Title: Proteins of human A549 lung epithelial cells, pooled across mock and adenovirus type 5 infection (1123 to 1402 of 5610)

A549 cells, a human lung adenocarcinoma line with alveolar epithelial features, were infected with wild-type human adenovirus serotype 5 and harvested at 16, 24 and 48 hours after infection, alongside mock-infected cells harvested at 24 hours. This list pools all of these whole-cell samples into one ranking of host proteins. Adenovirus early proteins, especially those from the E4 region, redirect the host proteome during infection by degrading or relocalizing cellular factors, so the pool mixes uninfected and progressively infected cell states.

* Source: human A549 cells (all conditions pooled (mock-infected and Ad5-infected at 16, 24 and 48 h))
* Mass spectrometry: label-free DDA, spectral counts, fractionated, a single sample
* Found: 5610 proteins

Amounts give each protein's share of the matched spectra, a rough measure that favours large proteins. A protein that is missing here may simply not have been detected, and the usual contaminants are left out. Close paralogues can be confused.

GCLC (Glutamate--cysteine ligase catalytic subunit): 210 ppm; DHX37 (Probable ATP-dependent RNA helicase DHX37): 210 ppm; TACO1 (Translational activator of cytochrome c oxidase 1): 210 ppm; GRSF1 (G-rich sequence factor 1): 210 ppm; CPOX (Oxygen-dependent coproporphyrinogen-III oxidase, mitochondrial): 210 ppm; TRIM16 (Tripartite motif-containing protein 16): 210 ppm; DIDO1 (Death-inducer obliterator 1): 210 ppm; SNX6 (Sorting nexin-6): 210 ppm; UBAP2L (Ubiquitin-associated protein 2-like): 210 ppm; HMOX1 (Heme oxygenase 1): 210 ppm; MYO1E (Unconventional myosin-Ie): 210 ppm; COPE (Coatomer subunit epsilon): 210 ppm; ERH (Enhancer of rudimentary homolog): 210 ppm; SNU13 (NHP2-like protein 1): 210 ppm; HMGB3 (High mobility group protein B3): 210 ppm; PSMB4 (Proteasome subunit beta type-4): 210 ppm; MAGOH (Protein mago nashi homolog): 210 ppm.
PSMD8 (26S proteasome non-ATPase regulatory subunit 8): 210 ppm; PLOD1 (Procollagen-lysine,2-oxoglutarate 5-dioxygenase 1): 210 ppm; ADPGK (ADP-dependent glucokinase): 210 ppm; SPTLC1 (Serine palmitoyltransferase 1): 210 ppm; AP3B1 (AP-3 complex subunit beta-1): 210 ppm; ILVBL (2-hydroxyacyl-CoA lyase 2): 210 ppm; POLDIP2 (Polymerase delta-interacting protein 2): 210 ppm; GLOD4 (Glyoxalase domain-containing protein 4): 210 ppm; MRPL12 (Large ribosomal subunit protein bL12m): 210 ppm; GOLGA4 (Golgin subfamily A member 4): 210 ppm; COX4I1 (Cytochrome c oxidase subunit 4 isoform 1, mitochondrial): 210 ppm; ADSS2 (Adenylosuccinate synthetase isozyme 2): 210 ppm; ANKFY1 (Rabankyrin-5): 210 ppm; INA (Alpha-internexin): 210 ppm; TRIM25 (E3 ubiquitin/ISG15 ligase TRIM25): 210 ppm; DST (Dystonin): 210 ppm; EMD (Emerin): 200 ppm.
FADS2 (Acyl-CoA 6-desaturase): 200 ppm; RPL34 (Large ribosomal subunit protein eL34): 200 ppm; EIF3K (Eukaryotic translation initiation factor 3 subunit K): 200 ppm; WDHD1 (WD repeat and HMG-box DNA-binding protein 1): 200 ppm; DHX38 (Pre-mRNA-splicing factor ATP-dependent RNA helicase PRP16): 200 ppm; CNN2 (Calponin-2): 200 ppm; AHCYL1 (S-adenosylhomocysteine hydrolase-like protein 1): 200 ppm; GNA11 (Guanine nucleotide-binding protein subunit alpha-11): 200 ppm; ERLIN2 (Erlin-2): 200 ppm; GGH (Gamma-glutamyl hydrolase): 200 ppm; DYNC1I2 (Cytoplasmic dynein 1 intermediate chain 2): 200 ppm; CDC37 (Hsp90 co-chaperone Cdc37): 200 ppm; TFAM (Transcription factor A, mitochondrial): 200 ppm; STMN1 (Stathmin): 200 ppm; XAB2 (Pre-mRNA-splicing factor SYF1): 200 ppm; RCN2 (Reticulocalbin-2): 200 ppm; COMT (Catechol O-methyltransferase): 200 ppm.
ZC3H15 (Zinc finger CCCH domain-containing protein 15): 200 ppm; NOP9 (Nucleolar protein 9): 200 ppm; CYC1 (Cytochrome c1, heme protein, mitochondrial): 200 ppm; IGF2BP3 (Insulin-like growth factor 2 mRNA-binding protein 3): 200 ppm; PGRMC1 (Membrane-associated progesterone receptor component 1): 200 ppm; MTA2 (Metastasis-associated protein MTA2): 200 ppm; CPSF3 (Cleavage and polyadenylation specificity factor subunit 3): 200 ppm; LIG1 (DNA ligase 1): 200 ppm; SLC25A1 (Tricarboxylate transport protein, mitochondrial): 200 ppm; DDX52 (Probable ATP-dependent RNA helicase DDX52): 200 ppm; PLOD3 (Multifunctional procollagen lysine hydroxylase and glycosyltransferase LH3): 200 ppm; ARHGAP1 (Rho GTPase-activating protein 1): 200 ppm; HMGA1 (High mobility group protein HMG-I/HMG-Y): 200 ppm; NUP88 (Nuclear pore complex protein Nup88): 200 ppm; LBR (Delta(14)-sterol reductase LBR): 200 ppm; ATP13A1 (Endoplasmic reticulum transmembrane helix translocase): 200 ppm; RPL38 (Large ribosomal subunit protein eL38): 200 ppm.
TUBB6 (Tubulin beta-6 chain): 200 ppm; H2AX (Histone H2AX): 200 ppm; AK3 (GTP:AMP phosphotransferase AK3, mitochondrial): 200 ppm; NDUFS2 (NADH dehydrogenase [ubiquinone] iron-sulfur protein 2, mitochondrial): 200 ppm; USP10 (Ubiquitin carboxyl-terminal hydrolase 10): 200 ppm; SNX1 (Sorting nexin-1): 200 ppm; GSTK1 (Glutathione S-transferase kappa 1): 200 ppm; CMPK1 (UMP-CMP kinase): 200 ppm; CSTF3 (Cleavage stimulation factor subunit 3): 200 ppm; NCLN (BOS complex subunit NCLN): 200 ppm; PRPF4 (U4/U6 small nuclear ribonucleoprotein Prp4): 200 ppm; PPA2 (Inorganic pyrophosphatase 2, mitochondrial): 190 ppm; IK (Protein Red): 190 ppm; TSFM (Elongation factor Ts, mitochondrial): 190 ppm; SAR1A (Small COPII coat GTPase SAR1A): 190 ppm; PUS1 (Pseudouridylate synthase 1 homolog): 190 ppm; SRSF10 (Serine/arginine-rich splicing factor 10): 190 ppm.
SLC4A2 (Anion exchange protein 2): 190 ppm; PARN (Poly(A)-specific ribonuclease PARN): 190 ppm; FERMT2 (Fermitin family homolog 2): 190 ppm; RRAS (Ras-related protein R-Ras): 190 ppm; ACP1 (Low molecular weight phosphotyrosine protein phosphatase): 190 ppm; TM9SF3 (Transmembrane 9 superfamily member 3): 190 ppm; NXF1 (Nuclear RNA export factor 1): 190 ppm; CSTF2 (Cleavage stimulation factor subunit 2): 190 ppm; DBNL (Drebrin-like protein): 190 ppm; ZC3H14 (Zinc finger CCCH domain-containing protein 14): 190 ppm; SCCPDH (Saccharopine dehydrogenase-like oxidoreductase): 190 ppm; RPL36 (Large ribosomal subunit protein eL36): 190 ppm; NRDC (Nardilysin): 190 ppm; ATP6V1B2 (V-type proton ATPase subunit B, brain isoform): 190 ppm; NUP153 (Nuclear pore complex protein Nup153): 190 ppm; ABCC3 (ATP-binding cassette sub-family C member 3): 190 ppm; TRMT10C (tRNA methyltransferase 10 homolog C): 190 ppm.
ZNF326 (DBIRD complex subunit ZNF326): 190 ppm; PPP6R3 (Serine/threonine-protein phosphatase 6 regulatory subunit 3): 190 ppm; MLEC (Malectin): 190 ppm; ABHD10 (Palmitoyl-protein thioesterase ABHD10, mitochondrial): 190 ppm; DIS3 (Exosome complex exonuclease RRP44): 190 ppm; PRPF3 (U4/U6 small nuclear ribonucleoprotein Prp3): 190 ppm; CNBP (CCHC-type zinc finger nucleic acid binding protein): 190 ppm; SRP14 (Signal recognition particle 14 kDa protein): 190 ppm; PYGL (Glycogen phosphorylase, liver form): 190 ppm; SUCLA2 (Succinate--CoA ligase [ADP-forming] subunit beta, mitochondrial): 190 ppm; RPA2 (Replication protein A 32 kDa subunit): 190 ppm; CELF1 (CUGBP Elav-like family member 1): 190 ppm; SNW1 (SNW domain-containing protein 1): 190 ppm; ATP1B1 (Sodium/potassium-transporting ATPase subunit beta-1): 190 ppm; AHCTF1 (Protein ELYS): 190 ppm; RBM12 (RNA-binding protein 12): 190 ppm; TUBG1 (Tubulin gamma-1 chain): 190 ppm.
WDR12 (Ribosome biogenesis protein WDR12): 190 ppm; HMGN2 (Non-histone chromosomal protein HMG-17): 190 ppm; EIF2AK2 (Interferon-induced, double-stranded RNA-activated protein kinase): 190 ppm; RAB1B (Ras-related protein Rab-1B): 190 ppm; PSMB6 (Proteasome subunit beta type-6): 190 ppm; CHD1 (Chromodomain-helicase-DNA-binding protein 1): 190 ppm; STT3A (Dolichyl-diphosphooligosaccharide--protein glycosyltransferase subunit STT3A): 190 ppm; BYSL (Bystin): 190 ppm; SARNP (SAP domain-containing ribonucleoprotein): 190 ppm; NBAS (NBAS subunit of NRZ tethering complex): 190 ppm; SUPV3L1 (ATP-dependent RNA helicase SUPV3L1, mitochondrial): 190 ppm; SEPTIN11 (Septin-11): 190 ppm; GPS1 (COP9 signalosome complex subunit 1): 190 ppm; NCEH1 (Neutral cholesterol ester hydrolase 1): 190 ppm; NIPSNAP1 (Protein NipSnap homolog 1): 190 ppm; FAM136A (Protein FAM136A): 180 ppm; LIG3 (DNA ligase 3): 180 ppm.
SLC25A10 (Mitochondrial dicarboxylate carrier): 180 ppm; GNL2 (Nucleolar GTP-binding protein 2): 180 ppm; ACSL4 (Long-chain-fatty-acid--CoA ligase 4): 180 ppm; ILK (Scaffold protein ILK): 180 ppm; NOP14 (Nucleolar protein 14): 180 ppm; HNRNPH2 (Heterogeneous nuclear ribonucleoprotein H2): 180 ppm; BCCIP (BRCA2 and CDKN1A-interacting protein): 180 ppm; KIF2A (Kinesin-like protein KIF2A): 180 ppm; AUP1 (Lipid droplet-regulating VLDL assembly factor AUP1): 180 ppm; TRRAP (Transformation/transcription domain-associated protein): 180 ppm; COPS2 (COP9 signalosome complex subunit 2): 180 ppm; DNAJC13 (DnaJ homolog subfamily C member 13): 180 ppm; PRKAR2A (cAMP-dependent protein kinase type II-alpha regulatory subunit): 180 ppm; DUT (Deoxyuridine 5'-triphosphate nucleotidohydrolase, mitochondrial): 180 ppm; SDHB (Succinate dehydrogenase [ubiquinone] iron-sulfur subunit, mitochondrial): 180 ppm; CTR9 (RNA polymerase-associated protein CTR9 homolog): 180 ppm; CRIP1 (Cysteine-rich protein 1): 180 ppm.
PPIF (Peptidyl-prolyl cis-trans isomerase F, mitochondrial): 180 ppm; ITGB5 (Integrin beta-5): 180 ppm; DPY30 (Protein dpy-30 homolog): 180 ppm; KPNA3 (Importin subunit alpha-4): 180 ppm; RSU1 (Ras suppressor protein 1): 180 ppm; FASTKD2 (FAST kinase domain-containing protein 2, mitochondrial): 180 ppm; TBCE (Tubulin-specific chaperone E): 180 ppm; MAPK1 (Mitogen-activated protein kinase 1): 180 ppm; CYB5B (Cytochrome b5 type B): 180 ppm; PTPN11 (Tyrosine-protein phosphatase non-receptor type 11): 180 ppm; GNB2 (Guanine nucleotide-binding protein G(I)/G(S)/G(T) subunit beta-2): 180 ppm; RAB21 (Ras-related protein Rab-21): 180 ppm; PHGDH (D-3-phosphoglycerate dehydrogenase): 180 ppm; EIF6 (Eukaryotic translation initiation factor 6): 180 ppm; TMEM214 (Transmembrane protein 214): 180 ppm; ABCC2 (ATP-binding cassette sub-family C member 2): 180 ppm; SON (Protein SON): 180 ppm.
EFHD2 (EF-hand domain-containing protein D2): 180 ppm; DNAJC9 (DnaJ homolog subfamily C member 9): 180 ppm; PICALM (Phosphatidylinositol-binding clathrin assembly protein): 180 ppm; EBNA1BP2 (Probable rRNA-processing protein EBP2): 180 ppm; KIF4A (Chromosome-associated kinesin KIF4A): 180 ppm; PPP4R3A (Serine/threonine-protein phosphatase 4 regulatory subunit 3A): 180 ppm; RPS28 (Small ribosomal subunit protein eS28): 180 ppm; ESYT2 (Extended synaptotagmin-2): 180 ppm; SEPTIN10 (Septin-10): 180 ppm; SNRNP40 (U5 small nuclear ribonucleoprotein 40 kDa protein): 180 ppm; NIFK (MKI67 FHA domain-interacting nucleolar phosphoprotein): 180 ppm; IKBIP (Inhibitor of nuclear factor kappa-B kinase-interacting protein): 180 ppm; MT-CO2 (Cytochrome c oxidase subunit 2): 180 ppm; FAM98A (Protein FAM98A): 180 ppm; PPAN (Suppressor of SWI4 1 homolog): 180 ppm; PTPN1 (Tyrosine-protein phosphatase non-receptor type 1): 180 ppm; ARPC3 (Actin-related protein 2/3 complex subunit 3): 180 ppm.
UBR5 (E3 ubiquitin-protein ligase UBR5): 180 ppm; RFC5 (Replication factor C subunit 5): 180 ppm; DOCK7 (Dedicator of cytokinesis protein 7): 180 ppm; GTF3C3 (General transcription factor 3C polypeptide 3): 180 ppm; ADNP (Activity-dependent neuroprotector homeobox protein): 180 ppm; SMS (Spermine synthase): 180 ppm; PRPSAP2 (Phosphoribosyl pyrophosphate synthase-associated protein 2): 180 ppm; CUL2 (Cullin-2): 180 ppm; UQCRB (Cytochrome b-c1 complex subunit 7): 180 ppm; EEF1A2 (Elongation factor 1-alpha 2): 180 ppm; MRPL44 (Large ribosomal subunit protein mL44): 180 ppm; CLTA (Clathrin light chain A): 180 ppm; RBM19 (Probable RNA-binding protein 19): 170 ppm; ARL6IP5 (PRA1 family protein 3): 170 ppm; TMED9 (Transmembrane emp24 domain-containing protein 9): 170 ppm; BIRC6 (Dual E2 ubiquitin-conjugating enzyme/E3 ubiquitin-protein ligase BIRC6): 170 ppm; GORASP2 (Golgi reassembly-stacking protein 2): 170 ppm.
TMED2 (Transmembrane emp24 domain-containing protein 2): 170 ppm; RFC1 (Replication factor C subunit 1): 170 ppm; TNS3 (Tensin-3): 170 ppm; CTCF (Transcriptional repressor CTCF): 170 ppm; FABP5 (Fatty acid-binding protein 5): 170 ppm; PPP2R2A (Serine/threonine-protein phosphatase 2A 55 kDa regulatory subunit B alpha isoform): 170 ppm; CTBP2 (C-terminal-binding protein 2): 170 ppm; MCTS1 (Malignant T-cell-amplified sequence 1): 170 ppm; HNRNPLL (Heterogeneous nuclear ribonucleoprotein L-like): 170 ppm; USP15 (Ubiquitin carboxyl-terminal hydrolase 15): 170 ppm; PAF1 (RNA polymerase II-associated factor 1 homolog): 170 ppm; EMG1 (Ribosomal RNA small subunit methyltransferase NEP1): 170 ppm; SF3A2 (Splicing factor 3A subunit 2): 170 ppm; NIP7 (60S ribosome subunit biogenesis protein NIP7 homolog): 170 ppm; GNA13 (Guanine nucleotide-binding protein subunit alpha-13): 170 ppm; TMX1 (Thioredoxin-related transmembrane protein 1): 170 ppm; PDCD5 (Programmed cell death protein 5): 170 ppm.
DPP3 (Dipeptidyl peptidase 3): 170 ppm; AGK (Acylglycerol kinase, mitochondrial): 170 ppm; BZW2 (eIF5-mimic protein 1): 170 ppm; TBCD (Tubulin-specific chaperone D): 170 ppm; ARF4 (ADP-ribosylation factor 4): 170 ppm; EIF4E (Eukaryotic translation initiation factor 4E): 170 ppm; LRRC47 (Leucine-rich repeat-containing protein 47): 170 ppm; REEP5 (Receptor expression-enhancing protein 5): 170 ppm; HTATIP2 (Protein HTATIP2): 170 ppm; PAPSS2 (Bifunctional 3'-phosphoadenosine 5'-phosphosulfate synthase 2): 170 ppm; BAG6 (Large proline-rich protein BAG6): 170 ppm; UMPS (Uridine 5'-monophosphate synthase): 170 ppm; RPL7L1 (Ribosomal protein uL30-like): 170 ppm; PSME4 (Proteasome activator complex subunit 4): 170 ppm; RAB6A (Ras-related protein Rab-6A): 170 ppm; GNPAT (Dihydroxyacetone phosphate acyltransferase): 170 ppm; CAMK2D (Calcium/calmodulin-dependent protein kinase type II subunit delta): 170 ppm.
ARL1 (ADP-ribosylation factor-like protein 1): 170 ppm; RAB3GAP2 (Rab3 GTPase-activating protein non-catalytic subunit): 170 ppm; DIABLO (Diablo IAP-binding mitochondrial protein): 170 ppm; TM9SF2 (Transmembrane 9 superfamily member 2): 170 ppm; MANF (Mesencephalic astrocyte-derived neurotrophic factor): 170 ppm; ACAT2 (Acetyl-CoA acetyltransferase, cytosolic): 170 ppm; NOL10 (Nucleolar protein 10): 170 ppm; SURF4 (Surfeit locus protein 4): 170 ppm; P4HA2 (Prolyl 4-hydroxylase subunit alpha-2): 170 ppm; TSNAX (Translin-associated protein X): 170 ppm; MRPL37 (Large ribosomal subunit protein mL37): 170 ppm; NKRF (NF-kappa-B-repressing factor): 170 ppm; SMARCA2 (SWI/SNF-related matrix-associated actin-dependent regulator of chromatin subfamily A member 2): 170 ppm; UFL1 (E3 UFM1-protein ligase 1): 170 ppm; RPS6KA3 (Ribosomal protein S6 kinase alpha-3): 170 ppm; RPRD1B (Regulation of nuclear pre-mRNA domain-containing protein 1B): 170 ppm; HSD17B11 (Estradiol 17-beta-dehydrogenase 11): 170 ppm.
GEMIN4 (Gem-associated protein 4): 170 ppm; SERPINB1 (Leukocyte elastase inhibitor): 170 ppm; SACM1L (Phosphatidylinositol-3-phosphatase SAC1): 170 ppm; ELOC (Elongin-C): 170 ppm; TRIP13 (Pachytene checkpoint protein 2 homolog): 170 ppm; RALA (Ras-related protein Ral-A): 170 ppm; SAFB2 (Scaffold attachment factor B2): 170 ppm; KIF23 (Kinesin-like protein KIF23): 170 ppm; CLASP1 (CLIP-associating protein 1): 170 ppm; OGT (UDP-N-acetylglucosamine--peptide N-acetylglucosaminyltransferase 110 kDa subunit): 160 ppm; AFG3L2 (Mitochondrial inner membrane m-AAA protease component AFG3L2): 160 ppm; HTATSF1 (17S U2 SnRNP complex component HTATSF1): 160 ppm; ADAM10 (Disintegrin and metalloproteinase domain-containing protein 10): 160 ppm; PDXDC1 (Pyridoxal-dependent decarboxylase domain-containing protein 1): 160 ppm; PAK4 (Serine/threonine-protein kinase PAK 4): 160 ppm; STXBP3 (Syntaxin-binding protein 3): 160 ppm; SNRPD3 (Small nuclear ribonucleoprotein Sm D3): 160 ppm.
DYNLL1 (Dynein light chain 1, cytoplasmic): 160 ppm; METAP1 (Methionine aminopeptidase 1): 160 ppm; URB2 (Unhealthy ribosome biogenesis protein 2 homolog): 160 ppm; CENPV (Centromere protein V): 160 ppm; PNO1 (RNA-binding protein PNO1): 160 ppm; MTCH2 (Mitochondrial carrier homolog 2): 160 ppm; CYRIB (CYFIP-related Rac1 interactor B): 160 ppm; XPOT (Exportin-T): 160 ppm.